# cyn-7 Peptidyl-prolyl cis-trans isomerase 7 in Caenorhabditis elegans

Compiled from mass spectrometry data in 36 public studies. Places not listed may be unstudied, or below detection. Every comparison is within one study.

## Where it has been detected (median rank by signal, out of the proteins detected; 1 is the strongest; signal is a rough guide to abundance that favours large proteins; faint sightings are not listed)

whole worm; #4 of 1400 (1 study)
embryo; #24 of 1900 (1 study)
whole body; #60 of 4700 (9 studies, middle half 35 to 72)
dauer larva; #61 of 3100 (1 study)
germline; #37 of 720 (1 study)
whole organism; #110 of 3800 (7 studies, 39 to 220)
L4 larva; #120 of 3800 (2 studies, 76 to 150)
gonad; #98 of 2500 (1 study)
gravid adult; #130 of 3400 (1 study)
whole animal; #160 of 4300 (5 studies, 62 to 210)
larva; #150 of 3300 (1 study)
adult worm; #130 of 2100 (1 study)
intestine; #140 of 2100 (1 study)
young adult; #300 of 3000 (4 studies, 130 to 970)

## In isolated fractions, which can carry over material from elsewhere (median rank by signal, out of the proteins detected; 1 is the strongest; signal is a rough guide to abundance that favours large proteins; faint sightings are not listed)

whole-animal lysate, soluble fraction; #28 of 4000 (1 study)
whole animal, insoluble fraction; #130 of 3900 (1 study)
whole-animal lysate, insoluble fraction; #130 of 2700 (1 study)
L4 larva, mitochondria; #230 of 5900 (1 study)
whole animal, polysomes; #200 of 2900 (1 study)

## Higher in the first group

mobility class C vs mobility class B [single whole aged Caenorhabditis elegans worms]: 2.2× (n=10)

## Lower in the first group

added Sip1 vs no added chaperone [insoluble fraction of lysate from non-synchronized hsp-17 deletion Caenorhabditis elegans heated at 37 °C]: 2.4× (n=4)

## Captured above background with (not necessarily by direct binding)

mCherry::DRSH-1 pull-down vs wild-type control pull-down [anti-RFP pull-downs from gravid adult Caenorhabditis elegans]: 3.6× (n=4)
TurboID::PRG-1 pull-down vs TurboID::PIE-1 3'UTR control [TurboID proximity-labelling pull-downs from adult Caenorhabditis elegans]: 2.9× (n=3)
TurboID::NPP-14 pull-down vs TurboID::PIE-1 3'UTR control [TurboID proximity-labelling pull-downs from adult Caenorhabditis elegans]: 3.1× (n=3)

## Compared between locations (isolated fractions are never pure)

gonad vs intestine, tissue pooled from five worms [Caenorhabditis elegans]: 1.5× higher (n=4)